Title: NUCB1 – Nucleobindin-1, Equus caballus

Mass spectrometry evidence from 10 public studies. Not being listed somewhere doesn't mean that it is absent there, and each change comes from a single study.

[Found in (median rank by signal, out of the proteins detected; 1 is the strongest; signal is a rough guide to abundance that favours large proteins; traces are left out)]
synovial fluid	no. 56 of 670 (1 study)
seminal plasma	no. 78 of 550 (1 study)
myofibroblasts	no. 220 of 3200 (1 study)
articular cartilage	no. 620 of 3000 (1 study)
left atrium	no. 760 of 3100 (3 studies, 360 to 1700)
endometrium	no. 720 of 2000 (1 study)
right atrium	no. 1200 of 3900 (2 studies, 720 to 1700)
left ventricle	no. 1300 of 3600 (2 studies, 810 to 1800)
superficial digital flexor tendon	no. 1500 of 4600 (1 study)
right ventricle	no. 1700 of 4600 (1 study)
deep digital flexor tendon	no. 1800 of 3900 (1 study)
common digital extensor tendon	no. 1800 of 3800 (1 study)

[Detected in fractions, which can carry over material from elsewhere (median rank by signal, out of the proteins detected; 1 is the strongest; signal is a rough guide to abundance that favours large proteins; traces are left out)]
blood plasma, depleted of abundant proteins	no. 250 of 930 (1 study)